JEQ12_012408 (Cytochrome b-c1 complex subunit 2, mitochondrial), Ovis aries [A0A835ZMM2]

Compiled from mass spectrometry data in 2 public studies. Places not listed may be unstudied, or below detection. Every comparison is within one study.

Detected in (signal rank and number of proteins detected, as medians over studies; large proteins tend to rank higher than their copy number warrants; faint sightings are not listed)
* liver  #360 of 4800 (1 study)

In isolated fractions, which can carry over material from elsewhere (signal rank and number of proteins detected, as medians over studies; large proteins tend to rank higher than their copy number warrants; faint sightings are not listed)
* amniotic epithelial cells, culture medium  #530 of 2400 (1 study)
* amniotic epithelial cells, microvesicle-depleted culture medium  #600 of 2100 (1 study)